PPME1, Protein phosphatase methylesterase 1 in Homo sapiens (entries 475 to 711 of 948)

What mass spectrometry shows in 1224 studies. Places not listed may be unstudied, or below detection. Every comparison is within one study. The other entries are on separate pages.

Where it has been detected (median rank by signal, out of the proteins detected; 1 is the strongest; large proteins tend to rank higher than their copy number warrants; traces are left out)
  skeletal muscle myotubes [no. 1500 of 3400 (2 studies, 1200 to 1800)]
  glioblastoma tumor [no. 1500 of 3100 (1 study)]
  HEL92.1.7 cells [no. 2000 of 5800 (1 study)]
  myocardium [no. 2000 of 6000 (1 study)]
  RD cells (Homo sapiens with Enterovirus A71) [no. 1300 of 2600 (1 study)]
  thrombus [no. 1100 of 1800 (2 studies, 820 to 1400)]
  HCCLM3 cells [no. 2000 of 5800 (1 study)]
  SiHa cells (Homo sapiens with Human papillomavirus type 16) [no. 1600 of 3900 (1 study)]
  naive T cells [no. 1900 of 5400 (1 study)]
  drain fluid [no. 1000 of 1500 (1 study)]
  intestinal epithelial cell monolayers [no. 2000 of 5500 (1 study)]
  neural stem cell spheroids [no. 1400 of 2600 (1 study)]
  patient-derived tumoroids [no. 2200 of 6600 (1 study)]
  RPTEC/TERT1 cells [no. 1500 of 3300 (2 studies, 1300 to 1700)]
  MUTZ-3 cells [no. 1700 of 4200 (1 study)]
  bone marrow mesenchymal stromal cells [no. 1800 of 4800 (2 studies, 1300 to 2400)]
  lung tumor [no. 1800 of 4700 (5 studies, 1400 to 4500)]
  CCRF-CEM cells [no. 1600 of 3600 (1 study)]
  THP-1 macrophages [no. 1900 of 4900 (7 studies, 770 to 2600)]
  H1688 cells [no. 1200 of 2200 (1 study)]
  oral squamous cell carcinoma tissue [no. 1100 of 1700 (1 study)]
  pancreatic tumor [no. 2400 of 8200 (2 studies, 2000 to 2800)]
  proximal tubular epithelial cells [no. 2100 of 6400 (1 study)]
  carotid atherosclerotic plaque [no. 1800 of 4400 (1 study)]
  2-cell embryo [no. 2100 of 6100 (1 study)]
  pleura [no. 2000 of 5500 (1 study)]
  UT-7 cells [no. 2100 of 5900 (1 study)]
  craniopharyngioma [no. 2000 of 5300 (1 study)]
  OKF6/TERT1 cells [no. 1700 of 4100 (1 study)]
  MD55A3 cells [no. 2400 of 7700 (1 study)]
  low-grade serous ovarian cancer cells [no. 1600 of 3400 (1 study)]
  SU.86.86 cells [no. 2400 of 7900 (1 study)]
  KARPAS-45 cells [no. 1600 of 3400 (1 study)]
  umbilical vein endothelial cells [no. 2000 of 5600 (4 studies, 960 to 2500)]
  prefrontal cortex [no. 1100 of 1600 (3 studies, 860 to 1100)]
  Huh7 cells (Homo sapiens with Severe acute respiratory syndrome coronavirus 2) [no. 2100 of 5900 (2 studies, 1600 to 2600)]
  neuroepithelial stem cells [no. 1600 of 3200 (1 study)]
  gastric tumor stroma [no. 1100 of 1500 (1 study)]
  BxPC-3 cells [no. 1300 of 2400 (1 study)]
  hepatocyte-like cells [no. 1600 of 3300 (1 study)]
  OMM2.5 cells [no. 1600 of 3400 (1 study)]
  HGEK-16 gingival keratinocytes (Homo sapiens with Aggregatibacter actinomycetemcomitans) [no. 1600 of 3300 (1 study)]
  cardiac microtissue [no. 1600 of 3300 (1 study)]
  SET-2 cells [no. 2100 of 5900 (1 study)]
  astrocytes (Homo sapiens with Human immunodeficiency virus 1 with Severe acute respiratory syndrome coronavirus 2) [no. 2100 of 5600 (1 study)]
  iPSC-derived macrophages [no. 2000 of 5300 (3 studies, 1400 to 4600)]
  H460 cells [no. 2200 of 6500 (1 study)]
  VL-17A cells [no. 2200 of 6100 (1 study)]
  leukemic stem/progenitor cells [no. 2500 of 7800 (1 study)]
  myotubes [no. 1400 of 2500 (3 studies, 870 to 1700)]
  endometrium [no. 1800 of 4000 (1 study)]
  mitral valve [no. 1500 of 3000 (1 study)]
  WM-266-4 cells [no. 1400 of 2500 (1 study)]
  colorectal cancer organoids [no. 2200 of 6200 (3 studies, 1600 to 2500)]
  dermal lymphatic endothelial cells [no. 1900 of 4600 (1 study)]
  bronchial epithelial cells (Homo sapiens with Severe acute respiratory syndrome-related coronavirus) [no. 2100 of 5400 (1 study)]
  CHLA-266 cells [no. 1500 of 2700 (1 study)]
  semen [no. 1200 of 1800 (1 study)]
  SW48 cells [no. 1600 of 3400 (1 study)]
  NCI-H929 cells [no. 2600 of 8500 (1 study)]
  B-ALL cells [no. 1200 of 1800 (1 study)]
  CD34+ hematopoietic stem/progenitor cells [no. 2400 of 7000 (1 study)]
  NB4 cells [no. 2000 of 4900 (2 studies, 1900 to 2000)]
  SUP-T1 cells [no. 1500 of 2700 (2 studies, 1200 to 1700)]
  bronchial epithelial cells (Homo sapiens with Severe acute respiratory syndrome coronavirus 2) [no. 2100 of 5400 (1 study)]
  coronary artery endothelial cells [no. 2000 of 4800 (2 studies, 1900 to 2000)]
  granulosa cells [no. 1800 of 4000 (4 studies, 1000 to 2200)]
  brown adipocytes [no. 1600 of 3100 (1 study)]
  SNU-423 cells [no. 2300 of 6600 (1 study)]
  Kasumi-1 cells [no. 2000 of 5000 (2 studies, 1300 to 2800)]
  teratoma [no. 1700 of 3400 (1 study)]
  trophectoderm stem cells [no. 1600 of 3000 (1 study)]
  cartilage chondrocytes [no. 1600 of 3100 (1 study)]
  embryonic stem cells [no. 2500 of 7200 (5 studies, 1900 to 3000)]
  metastatic pancreatic ductal adenocarcinoma tumor [no. 2400 of 7000 (1 study)]
  Huh7 cells [no. 2500 of 7300 (10 studies, middle half 2000 to 2800)]
  HGEK-16 gingival keratinocytes (Homo sapiens with Aggregatibacter aphrophilus) [no. 1700 of 3300 (1 study)]
  MCF7-TR cells [no. 1600 of 3100 (1 study)]
  AML cells [no. 2300 of 6000 (3 studies, 2100 to 3300)]
  ALL-SIL cells [no. 1700 of 3300 (1 study)]
  differentiated neural progenitor cells [no. 2300 of 5900 (1 study)]
  SEM cells [no. 2600 of 8100 (1 study)]
  subcutaneous adipose tissue [no. 2000 of 4800 (2 studies, 1400 to 2600)]
  TIG-3 cells [no. 2400 of 6700 (1 study)]
  motor cortex [no. 1600 of 3000 (1 study)]
  ovarian carcinoma [no. 2000 of 4400 (1 study)]
  CFPAC-1 cells [no. 1300 of 2100 (1 study)]
  mobilized peripheral blood CD34+ cells [no. 2700 of 8300 (1 study)]
  MAST109 cells [no. 2800 of 8700 (1 study)]
  HGEK-16 gingival keratinocytes (Homo sapiens with Aggregatibacter aphrophilus with Aggregatibacter actinomycetemcomitans) [no. 1700 of 3300 (1 study)]
  trophectoderm-like cells [no. 2800 of 8600 (1 study)]
  thymus [no. 1700 of 3100 (1 study)]
  pancreatic duct-like organoids [no. 2200 of 5200 (2 studies, 1500 to 2800)]
  soleus muscle [no. 2000 of 4700 (2 studies, 1300 to 2800)]
  high-grade glioma [no. 2000 of 4600 (1 study)]
  WI-38 cells [no. 1500 of 2500 (1 study)]
  germinal vesicle oocytes [no. 2300 of 6000 (1 study)]
  thyroid gland [no. 1900 of 4100 (2 studies, 1700 to 2100)]
  92-1 cells [no. 1600 of 2900 (1 study)]
  left ventricle myocardium [no. 1600 of 2700 (1 study)]
  HepaRG cells [no. 1500 of 2400 (1 study)]
  RS4;11 cells [no. 2300 of 5800 (1 study)]
  U937 cells [no. 2300 of 5800 (5 studies, 1400 to 2700)]
  brain microvascular endothelial cells [no. 2100 of 4900 (5 studies, 2100 to 2900)]
  stem cell-derived cerebral organoids [no. 2300 of 5600 (1 study)]
  gingival fibroblasts (Homo sapiens with Human alphaherpesvirus 1) [no. 2200 of 5200 (1 study)]
  ChiPS4 cells [no. 1900 of 3900 (1 study)]
  Capan-2 cells [no. 1500 of 2400 (3 studies, 1400 to 1900)]
  jejunal mucosa [no. 2500 of 6400 (1 study)]
  OV231 cells [no. 2600 of 7200 (1 study)]
  PC-3 and PC-3M cells [no. 1600 of 2600 (1 study)]
  melanoma tumor [no. 1600 of 2700 (1 study)]
  exocrine pancreas [no. 2400 of 5800 (2 studies, 1700 to 3000)]
  P12-ICHIKAWA cells [no. 1800 of 3300 (1 study)]
  KGN cells [no. 2000 of 4100 (3 studies, 1500 to 2200)]
  colorectal tumor [no. 2200 of 5100 (4 studies, 1600 to 2500)]
  anus [no. 1600 of 2600 (1 study)]
  VM-Cub-1 cells [no. 1500 of 2400 (1 study)]
  left ventricle [no. 2300 of 5600 (4 studies, 2200 to 3400)]
  left atrium [no. 2300 of 5300 (1 study)]
  interventricular septum [no. 2300 of 5400 (1 study)]
  colon goblet cells [no. 2600 of 6800 (1 study)]
  kidney organoids [no. 2000 of 3800 (2 studies, 1300 to 2600)]
  colon [no. 2100 of 4600 (4 studies, 1900 to 2400)]
  Mono-Mac-6 cells [no. 2400 of 6000 (1 study)]
  KMS-34 cells [no. 2200 of 4700 (1 study)]
  HepAD38 cells [no. 2100 of 4400 (1 study)]
  intrahepatic cholangiocarcinoma cell lines [no. 1600 of 2700 (1 study)]
  memory T cells [no. 2400 of 5500 (1 study)]
  epidermis [no. 1600 of 2600 (1 study)]
  PEER cells [no. 1800 of 3400 (1 study)]
  CaOV3 cells [no. 2300 of 5000 (1 study)]
  HSB-2 cells [no. 1800 of 3300 (1 study)]
  JHOC-5 cells [no. 2700 of 6900 (2 studies, 2200 to 3100)]
  Tig120 fibroblasts [no. 1900 of 3500 (1 study)]
  urinary bladder [no. 2200 of 4600 (1 study)]
  THP-1 cells (Homo sapiens with Semliki Forest virus) [no. 2300 of 4900 (1 study)]
  thoracic aorta [no. 2700 of 6800 (1 study)]
  CD4+CCR6+ T cells [no. 2300 of 5000 (1 study)]
  gingival crevicular fluid (Homo sapiens with microbial community) [no. 1600 of 2500 (1 study)]
  143B cells [no. 2200 of 4500 (1 study)]
  pluripotent stem cells [no. 2400 of 5600 (1 study)]
  medulla oblongata [no. 1800 of 2900 (1 study)]
  amniotic fluid cells [no. 1700 of 2700 (1 study)]
  right atrium [no. 2400 of 5200 (2 studies, 2300 to 2500)]
  neutrophils [no. 2300 of 5000 (1 study)]
  HPDE cells [no. 1700 of 2500 (1 study)]
  HGEK-16 gingival keratinocytes [no. 1800 of 3100 (1 study)]
  frontal lobe [no. 1800 of 3000 (1 study)]
  kidney [no. 2200 of 4500 (3 studies, 2200 to 2600)]
  MM.1S cells [no. 2500 of 5600 (8 studies, middle half 2300 to 2700)]
  MM6 cells [no. 2500 of 5900 (1 study)]
  T2 cells [no. 2300 of 4700 (1 study)]
  RH36 cells [no. 2200 of 4300 (1 study)]
  NIH:OVCAR-3 cells [no. 2300 of 4900 (1 study)]
  pancreatic neuroendocrine neoplasm [no. 2800 of 7000 (1 study)]
  skin [no. 2000 of 3600 (8 studies, middle half 1800 to 2300)]
  liver metastasis [no. 2800 of 7000 (1 study)]
  CD34+ bone marrow cells [no. 2100 of 4100 (1 study)]
  BeWo b30 cells [no. 2100 of 4000 (1 study)]
  OVSAHO cells [no. 2400 of 5000 (1 study)]
  QH cells [no. 2000 of 3500 (1 study)]
  LOUCY cells [no. 2000 of 3600 (1 study)]
  RMG-1 cells [no. 1700 of 2500 (1 study)]
  valve interstitial cells [no. 2900 of 7600 (1 study)]
  peripheral blood leukemia cells [no. 2600 of 5600 (3 studies, 2400 to 2600)]
  UPMD2 cells [no. 1900 of 3200 (1 study)]
  KURAMOCHI cells [no. 2400 of 5100 (1 study)]
  Mast97 cells [no. 3200 of 8700 (1 study)]
  heart [no. 2300 of 4300 (2 studies, 2100 to 2400)]
  right ventricle myocardium [no. 1800 of 2600 (1 study)]
  liver [no. 2400 of 5000 (8 studies, middle half 1800 to 2800)]
  Huh7 xenograft tumor (Homo sapiens with Mus musculus) [no. 2300 of 4400 (1 study)]
  3D bone model [no. 2000 of 3300 (1 study)]
  urothelial tumoroids [no. 2200 of 3800 (1 study)]
  conventional CD4+ T cells [no. 1900 of 3000 (1 study)]
  jejunal enterocytes [no. 2800 of 6200 (1 study)]
  alveolar type 2 epithelial cells [no. 1800 of 2600 (1 study)]
  ES-2 cells [no. 2400 of 4800 (1 study)]
  KCNR cells [no. 3300 of 8700 (1 study)]
  colorectal adenoma [no. 2500 of 5200 (2 studies, 2100 to 3000)]
  activated CD4+ T cells [no. 2100 of 3400 (1 study)]
  HPB-ALL cells [no. 2000 of 3200 (1 study)]
  endothelial cells [no. 2300 of 4300 (1 study)]
  ACH-3P cells [no. 1800 of 2600 (1 study)]
  honeycomb cyst airway [no. 2100 of 3500 (1 study)]
  anterior lens capsule [no. 2600 of 5500 (1 study)]
  T cells [no. 2400 of 4400 (5 studies, 1600 to 3100)]
  Burkitt lymphoma tumor [no. 2500 of 4900 (1 study)]
  KG-1 cells [no. 2800 of 6000 (1 study)]
  peripheral blood AML blasts [no. 2700 of 5500 (1 study)]
  UPMM3 cells [no. 2000 of 3200 (1 study)]
  platelets [no. 2100 of 3500 (4 studies, 1400 to 2500)]
  PLB-985 cells [no. 2800 of 5900 (1 study)]
  induced regulatory T cells [no. 2100 of 3500 (1 study)]
  PEO1 cells [no. 2900 of 6300 (1 study)]
  SeAx cells [no. 2100 of 3500 (1 study)]
  Flp-In T-REx 293 cells [no. 3300 of 8300 (1 study)]
  colon mucosa [no. 2500 of 4600 (2 studies, 2100 to 2800)]
  liver sinusoidal endothelial cells [no. 3000 of 6800 (1 study)]
  Huh7 cells (Homo sapiens with SARS coronavirus) [no. 2900 of 6500 (1 study)]
  cardiac organoids [no. 2700 of 5200 (2 studies, 2500 to 2800)]
  peripheral blood mononuclear cells [no. 2900 of 6300 (3 studies, 2600 to 3300)]
  CD8+ T cell clones [no. 2000 of 2800 (1 study)]
  monocyte-derived macrophages [no. 2800 of 5800 (4 studies, 2200 to 3300)]
  CD4+ T cells [no. 3200 of 7700 (2 studies, 1900 to 4600)]
  iPSC-derived podocytes [no. 2200 of 3400 (1 study)]
  spleen [no. 2100 of 3200 (1 study)]
  ML-2 cells [no. 2800 of 5800 (1 study)]
  naive pluripotent stem cells [no. 2400 of 4300 (1 study)]
  DKFZ-BT40 cells [no. 2800 of 5600 (1 study)]
  acute myeloid leukemia cells [no. 2500 of 4300 (1 study)]
  Hep3B2.1-7 cells [no. 3000 of 6600 (1 study)]
  blood neutrophils [no. 2300 of 3900 (6 studies, 1200 to 2800)]
  LPS141 cells [no. 3100 of 6600 (1 study)]
  OCI-AML3 cells [no. 2700 of 5100 (2 studies, 2300 to 3100)]
  D283 Med cells [no. 3700 of 9600 (1 study)]
  regulatory T cells [no. 2100 of 3100 (1 study)]
  DKFZ-BT66 cells [no. 2900 of 5700 (1 study)]
  urothelial tumor cells [no. 2300 of 3700 (1 study)]
  EOL-1 cells [no. 3000 of 5900 (1 study)]
  PL-21 cells [no. 2900 of 5700 (1 study)]
  SK-HEP-1 cells [no. 2300 of 3600 (1 study)]
  lung microvascular endothelial cells [no. 2600 of 4600 (1 study)]
  monocyte-derived mature dendritic cells (Homo sapiens with Human alphaherpesvirus 1) [no. 2400 of 3900 (1 study)]
  2102Ep cells [no. 2200 of 3200 (1 study)]
  femoral artery [no. 2400 of 3600 (1 study)]
  CD8+ CAR-T cells [no. 3100 of 6400 (1 study)]
  bone marrow plasma cells [no. 2800 of 4900 (2 studies, 2600 to 2900)]
  transplanted colon organoids [no. 2700 of 4700 (1 study)]
  stratum corneum [no. 2400 of 3500 (1 study)]
  SD-1 cells [no. 3000 of 5700 (1 study)]
  HSMM-C3 cells [no. 2600 of 4100 (1 study)]
  IGROV1 cells [no. 2900 of 5200 (1 study)]
  iPSC-derived microglia [no. 3400 of 6700 (2 studies, 2500 to 4300)]
  AMO-1 cells [no. 3000 of 5300 (1 study)]
  SIG-M5 cells [no. 3200 of 5800 (1 study)]